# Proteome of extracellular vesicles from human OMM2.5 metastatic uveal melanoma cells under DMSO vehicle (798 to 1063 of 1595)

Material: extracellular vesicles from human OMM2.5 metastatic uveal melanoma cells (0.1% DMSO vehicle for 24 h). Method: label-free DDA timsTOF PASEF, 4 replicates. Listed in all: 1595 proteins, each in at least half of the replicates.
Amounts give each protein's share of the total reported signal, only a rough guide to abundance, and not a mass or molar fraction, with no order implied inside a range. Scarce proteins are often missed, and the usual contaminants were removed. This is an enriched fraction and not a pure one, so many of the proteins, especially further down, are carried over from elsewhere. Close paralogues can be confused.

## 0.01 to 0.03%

| gene | description |
| --- | --- |
| ACADM | Medium-chain specific acyl-CoA dehydrogenase, mitochondrial |
| ACAT2 | Acetyl-CoA acetyltransferase, cytosolic |
| ACIN1 | Apoptotic chromatin condensation inducer in the nucleus |
| ACOT7 | Cytosolic acyl coenzyme A thioester hydrolase |
| ACSL4 | Long-chain-fatty-acid--CoA ligase 4 |
| ADGRE5 | Adhesion G protein-coupled receptor E5 |
| ALDH16A1 | Aldehyde dehydrogenase family 16 member A1 |
| APOBR | Apolipoprotein B receptor |
| APP | Amyloid-beta precursor protein |
| ARF4 | ADP-ribosylation factor 4 |
| ARPC2 | Actin-related protein 2/3 complex subunit 2 |
| ATP2A2 | Sarcoplasmic/endoplasmic reticulum calcium ATPase 2 |
| ATP2B4/ATP2B1 | Plasma membrane calcium-transporting ATPase 4 |
| ATP5F1C | ATP synthase F(1) complex subunit gamma, mitochondrial |
| ATP5PD | ATP synthase peripheral stalk subunit d, mitochondrial |
| ATP6V1B2 | V-type proton ATPase subunit B, brain isoform |
| AZGP1 | Zinc-alpha-2-glycoprotein |
| BCCIP | BRCA2 and CDKN1A-interacting protein |
| CA14 | Carbonic anhydrase 14 |
| CAPZA2 | F-actin-capping protein subunit alpha-2 |
| CD58 | Lymphocyte function-associated antigen 3 |
| CD70 | CD70 antigen |
| CDK2 | Cyclin-dependent kinase 2 |
| CLIC4 | Chloride intracellular channel protein 4 |
| COPA | Coatomer subunit alpha |
| COPB1 | Coatomer subunit beta |
| COPG1 | Coatomer subunit gamma-1 |
| COPS3 | COP9 signalosome complex subunit 3 |
| CORO1A | Coronin-1A |
| COX6B1 | Cytochrome c oxidase subunit 6B1 |
| CRKL | Crk-like protein |
| CRYZL1 | Quinone oxidoreductase-like protein 1 |
| CSTB | Cystatin-B |
| CTPS1 | CTP synthase 1 |
| CYRIB | CYFIP-related Rac1 interactor B |
| DDX46 | Probable ATP-dependent RNA helicase DDX46 |
| DDX5 | Probable ATP-dependent RNA helicase DDX5 |
| DIAPH1 | Protein diaphanous homolog 1 |
| DNAAF5 | Dynein axonemal assembly factor 5 |
| DNAJC10 | DnaJ homolog subfamily C member 10 |
| DNAJC7 | DnaJ homolog subfamily C member 7 |
| DPP7 | Dipeptidyl peptidase 2 |
| DPYSL2 | Dihydropyrimidinase-related protein 2 |
| DSTN | Destrin |
| DUT | Deoxyuridine 5'-triphosphate nucleotidohydrolase, mitochondrial |
| ECPAS | Proteasome adapter and scaffold protein ECM29 |
| EIF2A | Eukaryotic translation initiation factor 2A |
| EIF2B3 | Translation initiation factor eIF2B subunit gamma |
| EIF2S3/EIF2S3B | Eukaryotic translation initiation factor 2 subunit 3 |
| EIF3A | Eukaryotic translation initiation factor 3 subunit A |
| EIF3C/EIF3CL | Eukaryotic translation initiation factor 3 subunit C |
| EIF3E | Eukaryotic translation initiation factor 3 subunit E |
| EIF3H | Eukaryotic translation initiation factor 3 subunit H |
| EIF3M | Eukaryotic translation initiation factor 3 subunit M |
| EIF5B | Eukaryotic translation initiation factor 5B |
| EPB41L2 | Band 4.1-like protein 2 |
| ESYT1 | Extended synaptotagmin-1 |
| ETF1 | Eukaryotic peptide chain release factor subunit 1 |
| ETFA | Electron transfer flavoprotein subunit alpha, mitochondrial |
| EWSR1 | RNA-binding protein EWS |
| FABP5 | Fatty acid-binding protein 5 |
| FERMT3 | Fermitin family homolog 3 |
| FOXK1 | Forkhead box protein K1 |
| FSCN1 | Fascin |
| FUBP1 | Far upstream element-binding protein 1 |
| GATD3 | Glutamine amidotransferase-like class 1 domain-containing protein 3, mitochondrial |
| GLG1 | Golgi apparatus protein 1 |
| GMPS | GMP synthase [glutamine-hydrolyzing] |
| GOT2 | Aspartate aminotransferase, mitochondrial |
| GRB2 | Growth factor receptor-bound protein 2 |
| GSTO1 | Glutathione S-transferase omega-1 |
| HCLS1 | Hematopoietic lineage cell-specific protein |
| HDLBP | Vigilin |
| HINT1 | Adenosine 5'-monophosphoramidase HINT1 |
| HNRNPR | Heterogeneous nuclear ribonucleoprotein R |
| HSD17B4 | Peroxisomal multifunctional enzyme type 2 |
| HSP90AB4P | Putative heat shock protein HSP 90-beta 4 |
| IRF2BP2 | Interferon regulatory factor 2-binding protein 2 |
| ITCH | E3 ubiquitin-protein ligase Itchy homolog |
| ITGB2 | Integrin beta-2 |
| ITM2B | Integral membrane protein 2B |
| KHDRBS1 | KH domain-containing, RNA-binding, signal transduction-associated protein 1 |
| LARS1 | Leucine--tRNA ligase, cytoplasmic |
| LMAN1 | Protein ERGIC-53 |
| LRRN4CL | LRRN4 C-terminal-like protein |
| LSM8 | U6 snRNA-associated Sm-like protein LSm8 |
| MAPRE1 | Microtubule-associated protein RP/EB family member 1 |
| MAT2A | S-adenosylmethionine synthase isoform type-2 |
| METAP1 | Methionine aminopeptidase 1 |
| MLEC | Malectin |
| MVP | Major vault protein |
| MYO1F | Unconventional myosin-If |
| NAGA | Alpha-N-acetylgalactosaminidase |
| NAGLU | Alpha-N-acetylglucosaminidase |
| NARS1 | Asparagine--tRNA ligase, cytoplasmic |
| NCBP1 | Nuclear cap-binding protein subunit 1 |
| NCKAP1L | Nck-associated protein 1-like |
| NOP58 | Nucleolar protein 58 |
| NSF | Vesicle-fusing ATPase |
| P2RX7 | P2X purinoceptor 7 |
| PABPC4 | Polyadenylate-binding protein 4 |
| PEF1 | Peflin |
| PGM2 | Phosphopentomutase |
| PI4K2A | Phosphatidylinositol 4-kinase type 2-alpha |
| PITPNB | Phosphatidylinositol transfer protein beta isoform |
| PRDX2 | Peroxiredoxin-2 |
| PREP | Prolyl endopeptidase |
| PRKCSH | Glucosidase 2 subunit beta |
| PRKDC | DNA-dependent protein kinase catalytic subunit |
| PRPF4 | U4/U6 small nuclear ribonucleoprotein Prp4 |
| PSIP1 | PC4 and SFRS1-interacting protein |
| PSMC5 | 26S proteasome regulatory subunit 8 |
| PSMD1 | 26S proteasome non-ATPase regulatory subunit 1 |
| PSMD11 | 26S proteasome non-ATPase regulatory subunit 11 |
| PSMD13 | 26S proteasome non-ATPase regulatory subunit 13 |
| PTPN6 | Tyrosine-protein phosphatase non-receptor type 6 |
| PVR | Poliovirus receptor |
| QARS1 | Glutamine--tRNA ligase |
| RANBP1 | Ran-specific GTPase-activating protein |
| RBM39/RBM23 | RNA-binding protein 39 |
| RNF13 | E3 ubiquitin-protein ligase RNF13 |
| RNH1 | Ribonuclease inhibitor |
| RPL31 | Large ribosomal subunit protein eL31 |
| RPL34 | Large ribosomal subunit protein eL34 |
| RPS13 | Small ribosomal subunit protein uS15 |
| RPS7 | Small ribosomal subunit protein eS7 |
| RRAS | Ras-related protein R-Ras |
| RRP12 | RRP12-like protein |
| RUVBL1 | RuvB-like 1 |
| SAE1 | SUMO-activating enzyme subunit 1 |
| SAFB | Scaffold attachment factor B1 |
| SAP18 | Histone deacetylase complex subunit SAP18 |
| SAR1A | Small COPII coat GTPase SAR1A |
| SEC63 | Translocation protein SEC63 homolog |
| SEL1L | Protein sel-1 homolog 1 |
| SEPTIN9 | Septin-9 |
| SF3B1 | Splicing factor 3B subunit 1 |
| SF3B2 | Splicing factor 3B subunit 2 |
| SKIC8 | Superkiller complex protein 8 |
| SLC25A11 | Mitochondrial 2-oxoglutarate/malate carrier protein |
| SLC25A3 | Solute carrier family 25 member 3 |
| SLC38A2 | Sodium-coupled neutral amino acid symporter 2 |
| SLC45A2 | Membrane-associated transporter protein |
| SMU1 | WD40 repeat-containing protein SMU1 |
| SRSF6 | Serine/arginine-rich splicing factor 6 |
| SRSF7 | Serine/arginine-rich splicing factor 7 |
| ST3GAL4 | CMP-N-acetylneuraminate-beta-galactosamide-alpha-2,3-sialyltransferase 4 |
| STAMBP | STAM-binding protein |
| STARD3NL | STARD3 N-terminal-like protein |
| STUB1 | E3 ubiquitin-protein ligase CHIP |
| STXBP2 | Syntaxin-binding protein 2 |
| SUB1 | Activated RNA polymerase II transcriptional coactivator p15 |
| SUCLG2 | Succinate--CoA ligase [GDP-forming] subunit beta, mitochondrial |
| TAGLN2 | Transgelin-2 |
| TARS1 | Threonine--tRNA ligase 1, cytoplasmic |
| TBCE | Tubulin-specific chaperone E |
| TLN1 | Talin-1 |
| TNPO1 | Transportin-1 |
| TPP2 | Tripeptidyl-peptidase 2 |
| TPT1 | Translationally-controlled tumor protein |
| TRA2A | Transformer-2 protein homolog alpha |
| TSNAX | Translin-associated protein X |
| TSPAN10 | Tetraspanin-10 |
| TTLL12 | Tubulin--tyrosine ligase-like protein 12 |
| TWF2 | Twinfilin-2 |
| TXNDC12 | Thioredoxin domain-containing protein 12 |
| TXNL1 | Thioredoxin-like protein 1 |
| UBA1 | Ubiquitin-like modifier-activating enzyme 1 |
| UQCRB | Cytochrome b-c1 complex subunit 7 |
| UQCRC1 | Cytochrome b-c1 complex subunit 1, mitochondrial |
| VDAC2 | Non-selective voltage-gated ion channel VDAC2 |
| VPS35 | Vacuolar protein sorting-associated protein 35 |
| WAPL | Wings apart-like protein homolog |
| YTHDC1 | YTH domain-containing protein 1 |
| YWHAH | 14-3-3 protein eta |

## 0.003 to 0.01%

| gene | protein |
| --- | --- |
| ACO1 | Cytoplasmic aconitate hydratase |
| ADI1 | Acireductone dioxygenase |
| ALDH2 | Aldehyde dehydrogenase, mitochondrial |
| API5 | Apoptosis inhibitor 5 |
| ARPC5 | Actin-related protein 2/3 complex subunit 5 |
| ATP5IF1 | ATPase inhibitor, mitochondrial |
| BASP1 | Brain acid soluble protein 1 |
| BCL2L2/PABPN1 | Bcl-2-like protein 2 |
| BLVRB | Flavin reductase (NADPH) |
| BPNT2 | Golgi-resident adenosine 3',5'-bisphosphate 3'-phosphatase |
| CAP1 | Adenylyl cyclase-associated protein 1 |
| CAPN7 | Calpain-7 |
| CKAP5 | Cytoskeleton-associated protein 5 |
| CKS2 | Cyclin-dependent kinases regulatory subunit 2 |
| CORO1C | Coronin-1C |
| CPM | Carboxypeptidase M |
| CTSH | Pro-cathepsin H |
| DDX21 | Nucleolar RNA helicase 2 |
| DYNLL1/DYNLL2 | Dynein light chain 1, cytoplasmic |
| EFTUD2 | 116 kDa U5 small nuclear ribonucleoprotein component |
| EIF3K | Eukaryotic translation initiation factor 3 subunit K |
| EIF6 | Eukaryotic translation initiation factor 6 |
| FXR1 | RNA-binding protein FXR1 |
| FYN/YES1 | Tyrosine-protein kinase Fyn |
| GNB4 | Guanine nucleotide-binding protein subunit beta-4 |
| H1-5 | Histone H1.5 |
| HBS1L | HBS1-like protein |
| HMGA1 | High mobility group protein HMG-I/HMG-Y |
| HNRNPUL1 | Heterogeneous nuclear ribonucleoprotein U-like protein 1 |
| HPRT1 | Hypoxanthine-guanine phosphoribosyltransferase |
| IARS2 | Isoleucine--tRNA ligase, mitochondrial |
| IDUA | Alpha-L-iduronidase |
| LAMA4 | Laminin subunit alpha-4 |
| LANCL1 | Glutathione S-transferase LANCL1 |
| LONP1 | Lon protease homolog, mitochondrial |
| LRRFIP1 | Leucine-rich repeat flightless-interacting protein 1 |
| LYN | Tyrosine-protein kinase Lyn |
| MCCC2 | Methylcrotonoyl-CoA carboxylase beta chain, mitochondrial |
| MRPL12 | Large ribosomal subunit protein bL12m |
| NCF1C/NCF1/NCF1B | Putative neutrophil cytosol factor 1C |
| NDUFV1 | NADH dehydrogenase [ubiquinone] flavoprotein 1, mitochondrial |
| NEO1 | Neogenin |
| NUDC | Nuclear migration protein nudC |
| NUMA1 | Nuclear mitotic apparatus protein 1 |
| P4HA1 | Prolyl 4-hydroxylase subunit alpha-1 |
| PAFAH1B1 | Platelet-activating factor acetylhydrolase IB subunit beta |
| PDHB | Pyruvate dehydrogenase E1 component subunit beta, mitochondrial |
| PFKP | ATP-dependent 6-phosphofructokinase, platelet type |
| PICALM | Phosphatidylinositol-binding clathrin assembly protein |
| PIP4K2A | Phosphatidylinositol 5-phosphate 4-kinase type-2 alpha |
| PRDX5 | Peroxiredoxin-5, mitochondrial |
| PSMD12 | 26S proteasome non-ATPase regulatory subunit 12 |
| PSMD6 | 26S proteasome non-ATPase regulatory subunit 6 |
| PTGES3 | Prostaglandin E synthase 3 |
| RAB22A | Ras-related protein Rab-22A |
| RAD23B | UV excision repair protein RAD23 homolog B |
| RARS1 | Arginine--tRNA ligase, cytoplasmic |
| RCC1 | Regulator of chromosome condensation |
| RNPS1 | RNA-binding protein with serine-rich domain 1 |
| RPN2 | Dolichyl-diphosphooligosaccharide--protein glycosyltransferase subunit 2 |
| SARNP | SAP domain-containing ribonucleoprotein |
| SCCPDH | Saccharopine dehydrogenase-like oxidoreductase |
| SEC13 | Protein SEC13 homolog |
| SF3B6 | Splicing factor 3B subunit 6 |
| SLC25A6 | ADP/ATP translocase 3 |
| SNRNP40 | U5 small nuclear ribonucleoprotein 40 kDa protein |
| SNRNP70 | U1 small nuclear ribonucleoprotein 70 kDa |
| SORT1 | Sortilin |
| SPAST | Spastin |
| SRP72 | Signal recognition particle subunit SRP72 |
| SRSF10 | Serine/arginine-rich splicing factor 10 |
| STX3 | Syntaxin-3 |
| SUPT5H | Transcription elongation factor SPT5 |
| TLE3/TLE4/TLE1/… | Transducin-like enhancer protein 3 |
| TMEM43 | Transmembrane protein 43 |
| TOP2B | DNA topoisomerase 2-beta |
| TPD52L2 | Tumor protein D54 |
| TUBA1A/TUBA3D/TUBA3C | Tubulin alpha-1A chain |
| U2AF1 | Splicing factor U2AF 35 kDa subunit |
| UBR4 | E3 ubiquitin-protein ligase UBR4 |
| UBXN7 | UBX domain-containing protein 7 |
| UEVLD | Ubiquitin-conjugating enzyme E2 variant 3 |
| UMPS | Uridine 5'-monophosphate synthase |
| UPF1 | Regulator of nonsense transcripts 1 |
| USP14 | Ubiquitin carboxyl-terminal hydrolase 14 |
| USP5 | Ubiquitin carboxyl-terminal hydrolase 5 |
| VPS16 | Vacuolar protein sorting-associated protein 16 homolog |
| XPOT | Exportin-T |
| XRN2 | 5'-3' exoribonuclease 2 |
| YY1 | Transcriptional repressor protein YY1 |
| ZC3HAV1 | Zinc finger CCCH-type antiviral protein 1 |